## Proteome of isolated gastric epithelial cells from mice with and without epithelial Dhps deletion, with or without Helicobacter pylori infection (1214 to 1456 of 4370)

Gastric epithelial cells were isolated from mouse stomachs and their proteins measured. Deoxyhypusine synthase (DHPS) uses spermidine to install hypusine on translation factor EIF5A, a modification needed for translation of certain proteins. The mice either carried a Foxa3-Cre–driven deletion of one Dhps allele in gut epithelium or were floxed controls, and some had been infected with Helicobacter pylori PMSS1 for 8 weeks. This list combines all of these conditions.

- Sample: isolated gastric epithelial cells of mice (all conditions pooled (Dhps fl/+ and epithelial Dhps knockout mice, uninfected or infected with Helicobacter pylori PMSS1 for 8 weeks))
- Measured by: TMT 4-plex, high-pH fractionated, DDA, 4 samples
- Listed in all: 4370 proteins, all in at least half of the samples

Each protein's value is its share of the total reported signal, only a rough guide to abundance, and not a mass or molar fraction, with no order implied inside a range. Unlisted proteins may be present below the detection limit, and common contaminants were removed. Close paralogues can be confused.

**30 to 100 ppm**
- Arylacetamide deacetylase (Aadac)
- ATP-binding cassette sub-family F member 1 (Abcf1)
- ATP-binding cassette sub-family F member 2 (Abcf2)
- sn-1-specific diacylglycerol lipase ABHD11 (Abhd11)
- Active breakpoint cluster region-related protein (Abr)
- Acetyl-CoA carboxylase 1 (Acaca)
- Golgi resident protein GCP60 (Acbd3)
- Cytoplasmic aconitate hydratase (Aco1)
- Acyl-coenzyme A thioesterase 11 (Acot11)
- Acyl-coenzyme A thioesterase 2, mitochondrial (Acot2)
- Adenylosuccinate synthetase isozyme 2 (Adss2)
- 1-acyl-sn-glycerol-3-phosphate acyltransferase beta (Agpat2)
- Adenosylhomocysteinase (Ahcy)
- Succinate-semialdehyde dehydrogenase, mitochondrial (Aldh5a1)
- Pancreatic alpha-amylase 2a5 (Amy2a5)
- AP-2 complex subunit alpha-2 (Ap2a2)
- ADP-ribosylation factor 5 (Arf5)
- ADP-ribosylation factor GTPase-activating protein 2 (Arfgap2)
- Brefeldin A-inhibited guanine nucleotide-exchange protein 2 (Arfgef2)
- ADP-ribosylation factor-like protein 1 (Arl1)
- ADP-ribosylation factor-like protein 6-interacting protein 1 (Arl6ip1)
- Actin-related protein 2/3 complex subunit 5-like protein (Arpc5l)
- Beta-arrestin-1 (Arrb1)
- V-type proton ATPase subunit E 1 (Atp6v1e1)
- V-type proton ATPase subunit H (Atp6v1h)
- Lipid droplet-regulating VLDL assembly factor AUP1 (Aup1)
- BAR/IMD domain-containing adapter protein 2 (Baiap2)
- Bcl-2-like protein 13 (Bcl2l13)
- Biliverdin reductase A (Blvra)
- BPI fold-containing family B member 1 (Bpifb1)
- Glycoprotein-N-acetylgalactosamine 3-beta-galactosyltransferase 1 (C1galt1)
- Complement component 1 Q subcomponent-binding protein, mitochondrial (C1qbp)
- Soluble calcium-activated nucleotidase 1 (Cant1)
- Calpain-13 (Capn13)
- F-actin-capping protein subunit alpha-1 (Capza1)
- Caspase-6 (Casp6)
- Cell cycle and apoptosis regulator protein 2 (Ccar2)
- Vacuolar fusion protein CCZ1 homolog (Ccz1)
- CDK5 regulatory subunit-associated protein 3 (Cdk5rap3)
- Ceramide transfer protein (Cert1)
- Cingulin (Cgn)
- Charged multivesicular body protein 4b (Chmp4b)
- Cysteine and histidine-rich domain-containing protein 1 (Chordc1)
- Chloride intracellular channel protein 4 (Clic4)
- Clathrin interactor 1 (Clint1)
- Mitochondrial disaggregase (Clpb)
- Putative lipid scramblase CLPTM1 (Clptm1)
- 2',3'-cyclic-nucleotide 3'-phosphodiesterase (Cnp)
- Catechol O-methyltransferase domain-containing protein 1 (Comtd1)
- COP9 signalosome complex subunit 2 (Cops2)
- Ubiquinone biosynthesis monooxygenase COQ6, mitochondrial (Coq6)
- Coronin-1A (Coro1a)
- Cytochrome c oxidase subunit 7A2-like, mitochondrial (Cox7a2l)
- Cold shock domain-containing protein E1 (Csde1)
- Tyrosine-protein kinase CSK (Csk)
- Cullin-2 (Cul2)
- Coxsackievirus and adenovirus receptor homolog (Cxadr)
- Cytochrome P450 2C29 (Cyp2c29)
- Dynactin subunit 2 (Dctn2)
- Scavenger receptor cysteine-rich domain-containing protein DMBT1 (Dmbt1)
- DnaJ homolog subfamily B member 11 (Dnajb11)
- Dedicator of cytokinesis protein 7 (Dock7)
- Protein DOP1B (Dop1b)
- Dolichol-phosphate mannosyltransferase subunit 1 (Dpm1)
- Dystonin (Dst)
- Cytoplasmic dynein 1 light intermediate chain 2 (Dync1li2)
- Enoyl-CoA hydratase domain-containing protein 2, mitochondrial (Echdc2)
- Enoyl-CoA delta isomerase 2 (Eci2)
- Elongation factor-like GTPase 1 (Efl1)
- Eukaryotic translation initiation factor 3 subunit G (Eif3g)
- Eukaryotic translation initiation factor 3 subunit I (Eif3i)
- Eukaryotic translation initiation factor 4 gamma 2 (Eif4g2)
- Very long chain fatty acid elongase 7 (Elovl7)
- ER membrane protein complex subunit 8 (Emc8)
- Band 4.1-like protein 5 (Epb41l5)
- Enhancer of rudimentary homolog (Erh)
- Endoplasmic reticulum resident protein 29 (Erp29)
- S-formylglutathione hydrolase (Esd)
- Exocyst complex component 5 (Exoc5)
- Fatty-acid amide hydrolase 1 (Faah)
- Phenylalanine--tRNA ligase alpha subunit (Farsa)
- Farnesyl pyrophosphate synthase (Fdps)
- Fermitin family homolog 1 (Fermt1)
- Fibronectin type-III domain-containing protein 3A (Fndc3a)
- Ras GTPase-activating protein-binding protein 1 (G3bp1)
- Cyclin-G-associated kinase (Gak)
- Galactokinase (Galk1)
- ATPase GET3 (Get3)
- Ribosome-releasing factor 2, mitochondrial (Gfm2)
- Glutaredoxin-3 (Glrx3)
- Guanine nucleotide-binding protein G(i) subunit alpha-3 (Gnai3)
- Golgi integral membrane protein 4 (Golim4)
- GPI-anchor transamidase component GPAA1 (Gpaa1)
- Hepatocyte growth factor-regulated tyrosine kinase substrate (Hgs)
- Protein HID1 (Hid1)
- Adenosine 5'-monophosphoramidase HINT1 (Hint1)
- High mobility group protein B1 (Hmgb1)
- Hydroxymethylglutaryl-CoA synthase, mitochondrial (Hmgcs2)
- Non-histone chromosomal protein HMG-14 (Hmgn1)
- Heterogeneous nuclear ribonucleoprotein A1 (Hnrnpa1)
- (3R)-3-hydroxyacyl-CoA dehydrogenase (Hsd17b8)
- Inactive hydroxysteroid dehydrogenase-like protein 1 (Hsdl1)
- 2-hydroxyacyl-CoA lyase 2 (Ilvbl)
- Iodotyrosine deiodinase 1 (Iyd)
- KH domain-containing, RNA-binding, signal transduction-associated protein 1 (Khdrbs1)
- Kinesin light chain 4 (Klc4)
- Serine beta-lactamase-like protein LACTB, mitochondrial (Lactb)
- Galectin-1 (Lgals1)
- Lysophospholipid acyltransferase 5 (Lpcat3)
- Prolow-density lipoprotein receptor-related protein 1 (Lrp1)
- Lanosterol synthase (Lss)
- Acyl-protein thioesterase 1 (Lypla1)
- m-AAA protease-interacting protein 1, mitochondrial (Maip1)
- Amine oxidase [flavin-containing] A (Maoa)
- Methyl-CpG-binding protein 2 (Mecp2)
- MOB kinase activator 1B (Mob1b)
- Molybdenum cofactor biosynthesis protein 1 (Mocs1)
- 3-mercaptopyruvate sulfurtransferase (Mpst)
- Large ribosomal subunit protein uL11m (Mrpl11)
- Large ribosomal subunit protein mL62 (Mrpl58)
- Small ribosomal subunit protein uS15m (Mrps15)
- Small ribosomal subunit protein mS22 (Mrps22)
- Small ribosomal subunit protein mS23 (Mrps23)
- Small ribosomal subunit protein mS27 (Mrps27)
- Small ribosomal subunit protein uS5m (Mrps5)
- Small ribosomal subunit protein uS9m (Mrps9)
- NADH-ubiquinone oxidoreductase chain 2 (mt-Nd2)
- ATP synthase F(0) complex subunit 8 (Mtatp8)
- Monofunctional C1-tetrahydrofolate synthase, mitochondrial (Mthfd1l)
- Mucin-1 (Muc1)
- Myeloid-associated differentiation marker (Myadm)
- N-acetylneuraminate-9-phosphate synthase (Nans)
- RNA cytidine acetyltransferase (Nat10)
- BOS complex subunit NCLN (Ncln)
- Nicastrin (Ncstn)
- NADH dehydrogenase [ubiquinone] 1 alpha subcomplex subunit 3 (Ndufa3)
- NADH dehydrogenase [ubiquinone] 1 alpha subcomplex assembly factor 2 (Ndufaf2)
- NADH dehydrogenase [ubiquinone] 1 alpha subcomplex assembly factor 4 (Ndufaf4)
- NADH dehydrogenase [ubiquinone] 1 beta subcomplex subunit 1 (Ndufb1)
- Neurolysin, mitochondrial (Nln)
- Normal mucosa of esophagus-specific gene 1 protein (Nmes1)
- Sterol-4-alpha-carboxylate 3-dehydrogenase, decarboxylating (Nsdhl)
- RNA cytosine C(5)-methyltransferase NSUN2 (Nsun2)
- Nuclear pore complex protein Nup98-Nup96 (Nup98)
- 2'-5'-oligoadenylate synthase-like protein 1 (Oasl1)
- Protein odr-4 homolog (Odr4)
- Oxidoreductase NAD-binding domain-containing protein 1 (Oxnad1)
- Bifunctional 3'-phosphoadenosine 5'-phosphosulfate synthase 1 (Papss1)
- Presenilin-associated rhomboid-like protein, mitochondrial (Parl)
- Protein disulfide-isomerase A5 (Pdia5)
- [Pyruvate dehydrogenase (acetyl-transferring)] kinase isozyme 3, mitochondrial (Pdk3)
- Sister chromatid cohesion protein PDS5 homolog A (Pds5a)
- Membrane-associated progesterone receptor component 2 (Pgrmc2)
- Phytanoyl-CoA dioxygenase, peroxisomal (Phyh)
- GPI-anchor transamidase component PIGS (Pigs)
- Plakophilin-3 (Pkp3)
- Pleckstrin homology domain-containing family A member 6 (Plekha6)
- Pleckstrin homology domain-containing family A member 7 (Plekha7)
- Phosphomannomutase 2 (Pmm2)
- Palmitoyl-protein thioesterase 1 (Ppt1)
- cAMP-dependent protein kinase catalytic subunit alpha (Prkaca)
- 5'-AMP-activated protein kinase subunit gamma-1 (Prkag1)
- Pre-mRNA-processing factor 40 homolog A (Prpf40a)
- Proteasome subunit alpha type-3 (Psma3)
- 26S proteasome regulatory subunit 8 (Psmc5)
- 26S proteasome non-ATPase regulatory subunit 8 (Psmd8)
- Polypyrimidine tract-binding protein 3 (Ptbp3)
- Serine/threonine-protein phosphatase 2A activator (Ptpa)
- Phosphatidylglycerophosphatase and protein-tyrosine phosphatase 1 (Ptpmt1)
- Tyrosine-protein phosphatase non-receptor type 11 (Ptpn11)
- Peptidyl-tRNA hydrolase 2, mitochondrial (Ptrh2)
- Poly(U)-binding-splicing factor PUF60 (Puf60)
- UPF0729 protein C18orf32 homolog (Q91WE4)
- Sulfhydryl oxidase 1 (Qsox1)
- Ras-related protein Rab-5B (Rab5b)
- Ras-related protein Ral-A (Rala)
- RNA-binding protein 25 (Rbm25)
- Regulator of chromosome condensation (Rcc1)
- Receptor expression-enhancing protein 5 (Reep5)
- GTP-binding protein Rheb (Rheb)
- Rho-related GTP-binding protein RhoF (Rhof)
- Ribosomal protein S6 kinase alpha-3 (Rps6ka3)
- Small ribosomal subunit protein uS2 (Rpsa)
- Ras-related protein R-Ras (Rras)
- Ribosomal L1 domain-containing protein 1 (Rsl1d1)
- RuvB-like 1 (Ruvbl1)
- Sterile alpha motif domain-containing protein 9-like (Samd9l)
- Histone deacetylase complex subunit SAP18 (Sap18)
- Lysosome membrane protein 2 (Scarb2)
- Protein scribble homolog (Scrib)
- Protein sel-1 homolog 3 (Sel1l3)
- Septin-6 (Septin6)
- Septin-9 (Septin9)
- Serpin B5 (Serpinb5)
- Sideroflexin-2 (Sfxn2)
- Monocarboxylate transporter 2 (Slc16a7)
- Mitochondrial ornithine transporter 1 (Slc25a15)
- Mitochondrial outer membrane protein SLC25A46 (Slc25a46)
- Choline transporter-like protein 2 (Slc44a2)
- Essential MCU regulator, mitochondrial (Smdt1)
- U1 small nuclear ribonucleoprotein A (Snrpa)
- Beta-1-syntrophin (Sntb1)
- Sorting nexin-9 (Snx9)
- Signal peptidase complex subunit 1 (Spcs1)
- Serine/arginine-rich splicing factor 1 (Srsf1)
- START domain-containing protein 10 (Stard10)
- Signal transducer and activator of transcription 3 (Stat3)
- Signal transducer and activator of transcription 5A (Stat5a)
- STE20/SPS1-related proline-alanine-rich protein kinase (Stk39)
- Stomatin-like protein 2, mitochondrial (Stoml2)
- Transcription elongation factor SPT5 (Supt5h)
- Nesprin-2 (Syne2)
- Translational activator of cytochrome c oxidase 1 (Taco1)
- Phosphatidate cytidylyltransferase, mitochondrial (Tamm41)
- Transducin beta-like protein 2 (Tbl2)
- Mitochondrial import inner membrane translocase subunit Tim17-A (Timm17a)
- Mitochondrial import inner membrane translocase subunit Tim17-B (Timm17b)
- Mitochondrial import inner membrane translocase subunit Tim23 (Timm23)
- Transmembrane emp24 domain-containing protein 3 (Tmed3)
- Voltage-gated monoatomic cation channel TMEM109 (Tmem109)
- Transmembrane protein 43 (Tmem43)
- Mechanosensitive cation channel TMEM63A (Tmem63a)
- Torsin-1A-interacting protein 1 (Tor1aip1)
- Tumor protein D52 (Tpd52)
- Translationally-controlled tumor protein (Tpt1)
- E3 ubiquitin/ISG15 ligase TRIM25 (Trim25)
- Translin (Tsn)
- Tetratricopeptide repeat protein 39A (Ttc39a)
- Splicing factor U2AF 35 kDa subunit (U2af1)
- Ubiquitin-like modifier-activating enzyme 5 (Uba5)
- Ubiquitin-conjugating enzyme E2 variant 2 (Ube2v2)
- Ubiquitin-protein ligase E3A (Ube3a)
- UBX domain-containing protein 4 (Ubxn4)
- Ufm1-specific protease 2 (Ufsp2)
- UDP-glucuronosyltransferase 1A6 (Ugt1a6)
- Cytochrome b-c1 complex subunit 6, mitochondrial (Uqcrh)
- Vesicle transport protein USE1 (Use1)
- Ubiquitin carboxyl-terminal hydrolase 24 (Usp24)
- WD repeat-containing protein 11 (Wdr11)
- Exportin-7 (Xpo7)
- Tyrosine--tRNA ligase, cytoplasmic (Yars1)
- ATP-dependent zinc metalloprotease YME1L1 (Yme1l1)
- Palmitoyltransferase ZDHHC13 (Zdhhc13)